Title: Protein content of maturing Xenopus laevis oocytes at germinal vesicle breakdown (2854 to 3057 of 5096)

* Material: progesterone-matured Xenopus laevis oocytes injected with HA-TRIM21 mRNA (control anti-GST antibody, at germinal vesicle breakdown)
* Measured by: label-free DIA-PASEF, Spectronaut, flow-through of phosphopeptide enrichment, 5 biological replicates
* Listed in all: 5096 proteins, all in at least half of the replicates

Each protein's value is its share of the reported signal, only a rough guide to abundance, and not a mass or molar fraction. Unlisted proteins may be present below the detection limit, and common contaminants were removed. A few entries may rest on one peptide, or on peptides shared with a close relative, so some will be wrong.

* akr1c1.L (Aldo-keto reductase family 1, member C1 L homeolog) [Q68FI2]	28 ppm
* ppil3.S (Peptidyl-prolyl cis-trans isomerase) [A0A1L8ERH4]	28 ppm
* XELAEV_18025811mg (WW domain-binding protein 11) [A0A974D0A6]	28 ppm
* XELAEV_18022288mg (Large ribosomal subunit protein uL11m) [A0A974D2W4]	28 ppm
* LOC108699444 (E3 ubiquitin-protein ligase RNF213 isoform X1) [A0A8J1LJB5]	28 ppm
* XELAEV_18000136mg (SAP domain-containing protein) [A0A974BR06]	28 ppm
* ankhd1.S (Ankyrin repeat and KH domain-containing protein 1 isoform X1) [A0A8J1MS88]	28 ppm
* MGC81882 (Coiled-coil domain-containing protein 43) [A0A8J0TZ45]	28 ppm
* cnot1.S (CCR4-NOT transcription complex subunit 1 isoform X3) [A0A1L8GFC1]	28 ppm
* XELAEV_18024162mg (Branchpoint-bridging protein) [A0A974CX82]	28 ppm
* abi2.L (Abl interactor 2 isoform X10) [A0A1L8EWV2]	28 ppm
* nagk.L (N-acetyl-D-glucosamine kinase) [B4F6R2]	28 ppm
* pecr.S (Peroxisomal trans-2-enoyl-CoA reductase) [Q6DDM3]	28 ppm
* pitpna.S (Phosphatidylinositol transfer protein alpha isoform) [A0A1L8H608]	28 ppm
* XELAEV_18018948mg (RNA helicase) [A0A974HU31]	28 ppm
* sars2.L (serine--tRNA ligase) [A0A1L8F928]	28 ppm
* LOC108697863 (Adaptin ear-binding coat-associated protein 2) [A0A8J1LE39]	28 ppm
* sh3bgrl.S (SH3 domain-binding glutamic acid-rich-like protein) [A0A1L8F379]	28 ppm
* LOC108705439 (Pantetheinase) [A0A8J0U6X7]	28 ppm
* XELAEV_18029687mg (Actin-like protein 6A) [A0A974HIB3]	28 ppm
* LOC108704485 (Procollagen galactosyltransferase 1 isoform X1) [A0A8J0U447]	28 ppm
* tbcc.L (Tubulin-specific chaperone C) [A0A1L8G690]	28 ppm
* trim28.S (Transcription intermediary factor 1-beta isoform X1) [A0A1L8FGJ0]	28 ppm
* hectd1.L (E3 ubiquitin-protein ligase) [A0A1L8FAV0]	28 ppm
* phactr4-a (Phosphatase and actin regulator 4-A) [Q5HZA1]	28 ppm
* XELAEV_18019057mg (phenylalanine--tRNA ligase) [A0A974DE75]	28 ppm
* slc25a3.S (Solute carrier family 25 member 3) [A0A1L8GUR0]	28 ppm
* exoc6b.S (Exocyst complex component) [A0A1L8HKG9]	28 ppm
* cdc123 (Translation initiation factor eIF2 assembly protein) [Q641C9]	28 ppm
* XELAEV_18039398mg (28S ribosomal protein S12, mitochondrial) [A0A974H7V3]	28 ppm
* actr10.S (Actin-related protein 10 homolog S homeolog) [Q6GNE3]	28 ppm
* ssna1.L (Uncharacterized protein) [A0A974C6K9]	28 ppm
* mtdh.L (Protein LYRIC isoform X1) [A0A1L8FZL5]	28 ppm
* idi1.L (isopentenyl-diphosphate Delta-isomerase) [A0A8J0VF13]	28 ppm
* rab8b.S (Ras-related protein Rab-8B) [A0A974DAC6]	28 ppm
* mrpl4.L (Large ribosomal subunit protein uL4m) [A9JS31]	28 ppm
* spint2.L (Kunitz-type serine protease inhibitor isoform X1) [A0A1L8F8R8]	27 ppm
* XELAEV_18035098mg (NADH dehydrogenase [ubiquinone] flavoprotein 1, mitochondrial) [A0A974CFC0]	27 ppm
* dnm1l.S (Dynamin-1-like protein) [Q7ZXR2]	27 ppm
* ppid.L (peptidylprolyl isomerase) [A0A1L8HUD3]	27 ppm
* mrps22.L (28S ribosomal protein S22, mitochondrial isoform X1) [A0A8J1KPZ9]	27 ppm
* arsa.1.S (Sulfatase N-terminal domain-containing protein) [A0A974CQZ4]	27 ppm
* trappc8.L (Trafficking protein particle complex subunit 8 isoform X2) [A0A1L8FYU1]	27 ppm
* orc2 (Origin recognition complex subunit 2) [Q91628]	27 ppm
* bod1 (Biorientation of chromosomes in cell division protein 1) [Q6DFL2]	27 ppm
* ulk3 (Serine/threonine-protein kinase ULK3) [Q4V7Q6]	27 ppm
* eps15.S (Epidermal growth factor receptor substrate 15 isoform X2) [A0A1L8GG06]	27 ppm, detected in 4 of 5
* phpt1.L (14 kDa phosphohistidine phosphatase) [A0A974H6S5]	27 ppm
* fbxl19.L (F-box/LRR-repeat protein 19 isoform X1) [A0A8J0U2Z1]	27 ppm
* purb-b (Transcriptional regulator protein Pur-beta-B) [Q8AVS4]	27 ppm
* spcs3.S (Signal peptidase complex subunit 3) [A0A1L8HLG3]	27 ppm
* eea1.L (Early endosome antigen 1 isoform X2) [A0A8J0UID6]	27 ppm
* XELAEV_18028618mg (MIP18 family-like domain-containing protein) [A0A974CRR3]	27 ppm
* LOC108713781 (CD59 glycoprotein) [A0A1L8GIU9]	27 ppm
* pdcd6.L (Programmed cell death 6 L homeolog isoform X1) [A0A8J0VIA7]	27 ppm
* poglut1.S (Protein O-glucosyltransferase 1 S homeolog isoform X1) [A0A8J1MBM9]	27 ppm, detected in 4 of 5
* exosc7.S (Ribosomal RNA-processing protein 42) [Q6DDU3]	27 ppm
* mcm10.L (Protein MCM10 homolog) [A0A1L8GZD7]	27 ppm
* tbc1d5.L (MGC82419 protein) [Q6INK0]	27 ppm
* celf1.S (CUGBP Elav-like family member 1-B isoform X4) [A0A8J0UZA7]	27 ppm
* sfpq.S (Splicing factor, proline- and glutamine-rich isoform X1) [A0A1L8H7P1]	27 ppm
* dnaja2.L (DnaJ heat shock protein family (Hsp40) member A2 L homeolog) [Q7ZWL4]	27 ppm
* snx27.L (Sorting nexin family member 27 L homeolog isoform X1) [A0A8J0T8L8]	27 ppm
* arhgap35 (Rho GTPase-activating protein 35) [Q6NU25]	27 ppm
* cab39.S (Calcium-binding protein 39) [A0A1L8G4K9]	27 ppm
* mturn (Maturin) [Q7ZX36]	27 ppm
* XELAEV_18036889mg (Kinesin motor domain-containing protein) [A0A974H9N4]	27 ppm
* pus10 (tRNA pseudouridine synthase Pus10) [Q6ING2]	27 ppm
* coq9-a (Ubiquinone biosynthesis protein COQ9-A, mitochondrial) [Q3B8B2]	27 ppm
* snrnp200.S (U5 small nuclear ribonucleoprotein 200 kDa helicase) [A0A1L8GS40]	27 ppm
* XELAEV_18009894mg (Tropomyosin alpha-4 chain) [A0A974DUG6]	27 ppm
* mrps31.S (Small ribosomal subunit protein mS31) [A0A1L8HAF4]	27 ppm
* zc3hc1 (Zinc finger C3HC-type protein 1-like) [Q6P7H4]	27 ppm
* khdrbs1.L (KH domain-containing, RNA-binding, signal transduction-associated protein 1 isoform X1) [A0A8J1M8Q7]	27 ppm
* rasa1.L (Ras GTPase-activating protein 1 isoform X4) [A0A8J0VDW8]	27 ppm
* ogdh.L (2-oxoglutarate dehydrogenase complex component E1) [A0A1L8H1Q3]	27 ppm
* luc7l.L (LUC7-like L homeolog isoform X1) [A0A8J1LQ77]	27 ppm
* XELAEV_18023421mg (Dihydrolipoamide acetyltransferase component of pyruvate dehydrogenase complex) [A0A974D6T4]	27 ppm
* mipep.S (Mitochondrial intermediate peptidase) [A0A8J0ULM8]	27 ppm
* kcmf1 (E3 ubiquitin-protein ligase KCMF1) [Q6GPB6]	27 ppm
* rufy1.L (RUN and FYVE domain containing 1 L homeolog isoform X1) [A0A8J0ULF9]	27 ppm
* cep43.L (Centrosomal protein 43) [A0A8J0V8S9]	27 ppm
* psme3.L (Proteasome activator complex subunit 3) [A0A8J0TJ77]	27 ppm
* prdx5.S (Peroxiredoxin-5) [A0A1L8GCQ9]	27 ppm
* itpa.L (Inosine triphosphate pyrophosphatase) [A0A1L8GN55]	27 ppm
* LOC108695710 (Ovostatin) [A0A1L8FIF3]	27 ppm
* ssu72 (RNA polymerase II subunit A C-terminal domain phosphatase SSU72) [Q6NRQ7]	27 ppm
* smarce1.S (SWI/SNF-related matrix-associated actin-dependent regulator of chromatin subfamily E member 1 isoform X2) [A0A1L8EKR5]	27 ppm
* poli.S (DNA polymerase iota isoform X1) [A0A1L8HRY0]	27 ppm
* srp68.S (Signal recognition particle subunit SRP68) [A0A1L8EMX9]	27 ppm
* ska1.L (Spindle and kinetochore-associated protein 1) [A0A8J0VJB3]	27 ppm
* mycbp2.S (RCR-type E3 ubiquitin transferase) [A0A8J1MEW9]	27 ppm
* mt-atp8 (ATP synthase protein 8) [P03931]	27 ppm
* psmd10.L (26S proteasome non-ATPase regulatory subunit 10) [A0A974C6P2]	27 ppm
* mesd.S (LRP chaperone MESD) [A0A1L8GSS0]	27 ppm
* mrpl41-a (Large ribosomal subunit protein mL41A) [Q6DJI4]	26 ppm
* npl-a (N-acetylneuraminate lyase A) [Q3B8E8]	26 ppm
* calu.S (Calumenin isoform X1) [A0A1L8GTL9]	26 ppm
* cwc27 (Spliceosome-associated protein CWC27 homolog) [Q6GLX7]	26 ppm
* atg4a (Cysteine protease ATG4A) [Q6GPU1]	26 ppm
* phb1.S (Prohibitin) [A0A1L8EKW3]	26 ppm
* osbpl9.L (Oxysterol-binding protein) [A0A1L8GME2]	26 ppm
* XELAEV_18027843mg (EF-hand domain-containing protein) [A0A974CYH8]	26 ppm
* LOC108711655 (Syntaxin-binding protein 2) [A0A1L8H2E8]	26 ppm
* rtraf (RNA transcription, translation and transport factor protein) [Q63ZS0]	26 ppm
* srsf7.L (Serine/arginine-rich splicing factor 7 L homeolog isoform X1) [A0A1L8G7F9]	26 ppm
* napa.L (NSF attachment protein alpha L homeolog isoform X1) [A0A8J0TI90]	26 ppm
* ift88.S (Intraflagellar transport protein 88 homolog) [A0A1L8HAP4]	26 ppm
* btrc.L (beta-TrCP-like isoform X4) [A0A1L8FJC3]	26 ppm
* ndufa7.L (NADH dehydrogenase [ubiquinone] 1 alpha subcomplex subunit 7) [A0A1L8HWL5]	26 ppm
* arsb.L (Arylsulfatase B) [A0A1L8I244]	26 ppm
* KDM1A (Lysine-specific histone demethylase) [A0A0N9E0Q7]	26 ppm
* m6pr.S (Mannose-6-phosphate receptor (Cation dependent) S homeolog isoform X1) [A0A8J1LAH1]	26 ppm
* fkbp8.L (peptidylprolyl isomerase) [A0A974DYY5]	26 ppm
* XELAEV_18032943mg (Ribosomal protein eL8/eL30/eS12/Gadd45 domain-containing protein) [A0A974HDY6]	26 ppm
* vps53.S (Vacuolar protein sorting-associated protein 53 homolog) [A0A1L8H870]	26 ppm
* rab5c.L (Ras-related protein Rab-5C) [A0A1L8ERL9]	26 ppm
* XELAEV_18039651mg (Glia maturation factor) [A0A974C8L7]	26 ppm
* znf326 (DBIRD complex subunit ZNF326) [A2RV70]	26 ppm
* XELAEV_18035122mg (E3 ubiquitin protein ligase) [A0A974HBV2]	26 ppm
* selenbp1-b (Methanethiol oxidase) [Q6DCH7]	26 ppm
* XELAEV_18041037mg (Proteasome subunit alpha type) [A0A974C1K7]	26 ppm
* sf3b6.S (MGC68842 protein) [Q6PF68]	26 ppm
* rab8a.S (Ras-related protein Rab-8A) [A0A1L8HNL2]	26 ppm
* pmvk.L (Phosphomevalonate kinase) [A0A1L8FDC1]	26 ppm
* psmc5 (26S proteasome regulatory subunit 8) [P46470]	26 ppm
* LOC733275 (LOC733275 protein) [Q4QR02]	26 ppm
* ska3 (SKA complex subunit 3) [B1H1S4]	26 ppm
* tom1l2.S (TOM1-like protein 2 isoform X4) [A0A8J1LXN5]	26 ppm
* LOC108718825 (Probable assembly chaperone of rpl4) [A0A8J0VNK4]	26 ppm
* chmp2a.S (Charged multivesicular body protein 2a) [A0A1L8FGJ6]	26 ppm
* nrf1.L (Nuclear respiratory factor 1 isoform X1) [A0A1L8GZK2]	26 ppm
* faf1.L (Fas (TNFRSF6) associated factor 1 L homeolog isoform X1) [A0A8J1MUR1]	26 ppm
* dtx3l.L (E3 ubiquitin-protein ligase) [A0A1L8EV76]	26 ppm, detected in 4 of 5
* XELAEV_18004405mg (Trafficking protein particle complex subunit) [A0A974BRQ8]	26 ppm
* cbr4.L (3-ketoacyl-[acyl-carrier-protein] reductase beta subunit) [A0A1L8HU70]	26 ppm
* XELAEV_18019735mg (ADP-ribosylation factor GTPase-activating protein 3) [A0A974HQB7]	26 ppm
* mmachc.L (Cyanocobalamin reductase / alkylcobalamin dealkylase) [A0A1L8GM62]	26 ppm
* gatd1 (Glutamine amidotransferase-like class 1 domain-containing protein 1) [Q32NG4]	26 ppm
* grb2-a (Growth factor receptor-bound protein 2-A) [P87379]	26 ppm
* nelfcd.L (Negative elongation factor D) [A0A1L8ET09]	26 ppm
* calu (Calumenin) [Q6IP82]	26 ppm
* senp8.S (SUMO peptidase family member, NEDD8 specific S homeolog isoform X1) [A0A1L8GTG2]	26 ppm
* hint1.S (Adenosine 5'-monophosphoramidase HINT1) [Q66L22]	26 ppm, detected in 4 of 5
* smndc1.L (Survival of motor neuron-related-splicing factor 30) [A0A1L8FI32]	26 ppm
* LOC108697914 (Olfactory receptor) [A0A1L8FE17]	26 ppm
* tsr1 (Pre-rRNA-processing protein TSR1 homolog) [Q5XGY1]	26 ppm
* XELAEV_18045676mg (Claudin) [A0A974H4H2]	26 ppm
* mbd3.S (MBD domain-containing protein) [A0A974I116]	26 ppm
* eif5b.L (Eukaryotic translation initiation factor 5B) [A0A1L8HGS4]	26 ppm
* XELAEV_18010549mg (thioredoxin-disulfide reductase) [A0A974DUR7]	26 ppm
* XELAEV_18019512mg (Beta-enolase) [A0A974DGB0]	25 ppm
* nudt5.S (ADP-sugar pyrophosphatase) [A0A1L8GTS2]	25 ppm
* tprkb.S (EKC/KEOPS complex subunit TPRKB) [A0A1L8GTX6]	25 ppm
* nedd1.L (NEDD1 gamma-tubulin ring complex targeting factor L homeolog) [A0A8J0Q0Y8]	25 ppm
* clta.L (Clathrin light chain) [A0A1L8HX96]	25 ppm
* npepps.L (Aminopeptidase) [A0A1L8ERY9]	25 ppm
* atp6v0a1.S (V-type proton ATPase subunit a) [A0A1L8EKJ7]	25 ppm
* ckap5.S (Cytoskeleton-associated protein 5-A-like isoform X2) [A0A1L8GDM4]	25 ppm
* chmp2b-a (Charged multivesicular body protein 2b-A) [Q7SYR0]	25 ppm
* polr3b.S (DNA-directed RNA polymerase subunit beta) [A0A1L8GQY4]	25 ppm
* XELAEV_18027760mg (Gamma-glutamyltransferase) [A0A974CW25]	25 ppm
* naxd.S (ATP-dependent (S)-NAD(P)H-hydrate dehydratase) [A0A8J0ULA1]	25 ppm
* ppcdc.L (Phosphopantothenoylcysteine decarboxylase) [A0A8J1MLN5]	25 ppm
* ube2f.L (NEDD8-conjugating enzyme UBE2F isoform X1) [A0A8J0TWI4]	25 ppm
* iws1-a (Protein IWS1 homolog A) [Q6DE96]	25 ppm
* XELAEV_18025442mg (BAT2 N-terminal domain-containing protein) [A0A974HLV1]	25 ppm
* eif4enif1.L (Eukaryotic Translation initiation factor 4E transporter isoform X2) [A0A1L8I094]	25 ppm
* pgrmc1.L (Membrane-associated progesterone receptor component 1) [A0A974H7A2]	25 ppm
* XELAEV_18024222mg (Ubiquitin thioesterase) [A0A974CXC9]	25 ppm
* vps51.L (Vacuolar protein sorting-associated protein 51 homolog) [A0A1L8GJL8]	25 ppm
* ppp2r5b.L (Serine/threonine protein phosphatase 2A regulatory subunit) [A0A974CVM4]	25 ppm
* fkbp15.L (peptidylprolyl isomerase) [A0A1L8F5Q5]	25 ppm
* mrpl46.L (Large ribosomal subunit protein mL46) [A0A1L8H0Y3]	25 ppm
* XELAEV_18036067mg (AKT1 substrate 1) [A0A974CGS5]	25 ppm
* babam2 (BRISC and BRCA1-A complex member 2) [Q6GPL9]	25 ppm
* nelfe.L (Negative elongation factor E) [A0A1L8F8E5]	25 ppm
* ptma-a (Prothymosin alpha-A) [Q5U274]	25 ppm
* dennd2d.S (DENN/MADD domain containing 2D S homeolog isoform X1) [A0A8J1MBM0]	25 ppm
* dus3l (tRNA-dihydrouridine(47) synthase [NAD(P)(+)]-like) [Q7ZWS1]	25 ppm
* cnih4.S (Protein cornichon homolog 4) [A0A1L8G169]	25 ppm
* tex30.L (Testis-expressed protein 30) [A0A1L8HH32]	25 ppm
* ola1.S (Obg-like ATPase 1) [A0A1L8EPB9]	25 ppm
* XELAEV_18036823mg (Glutathione S-transferase kappa) [A0A974CB54]	25 ppm
* XELAEV_18042117mg (long-chain-fatty-acid--CoA ligase) [A0A974H5S7]	25 ppm
* XELAEV_180315661mg (GDP-mannose 4,6-dehydratase) [Q8AVI1]	25 ppm
* coq10b-a (Coenzyme Q-binding protein COQ10 homolog A, mitochondrial) [Q6DFA6]	25 ppm
* dicer1.L (Endoribonuclease Dicer-L) [A0A974H8H3]	25 ppm
* khsrp.S (KH-type splicing regulatory protein S homeolog isoform X1) [A0A8J0U2Y3]	25 ppm
* csn8 (COP9 signalosome complex subunit 8) [Q6GQA6]	25 ppm
* naga.S (Alpha-galactosidase) [A0A1L8EQ28]	25 ppm
* gusb.L (Beta-glucuronidase) [A0A1L8HG66]	25 ppm
* rtcb.S (RNA-splicing ligase RtcB homolog) [A0A1L8GQR4]	25 ppm
* LOC108716413 (Sodium/potassium-transporting ATPase subunit alpha) [A0A1L8G5V9]	25 ppm, detected in 4 of 5
* aurka-b (Aurora kinase A-B) [Q91819]	25 ppm
* LOC443608 (LOC443608 protein) [Q32NV6]	25 ppm
* vps9d1.L (VPS9 domain-containing protein 1) [A0A8J0U641]	25 ppm
* ykt6-b (Synaptobrevin homolog YKT6-B) [Q32N70]	25 ppm
* cfap54.L (Cilia- and flagella-associated protein 54 isoform X1) [A0A1L8GY67]	25 ppm
* xylb.L (Xylulose kinase) [A9UMP5]	25 ppm
* mrps17.L (28S ribosomal protein S17, mitochondrial) [A0A974HYK5]	25 ppm
* ncbp1-a (Nuclear cap-binding protein subunit 1-A) [Q6GQ80]	25 ppm
* tubg1 (Tubulin gamma-1 chain) [P23330]	25 ppm
* papola.L (Poly(A) polymerase) [A0A8J0TH80]	25 ppm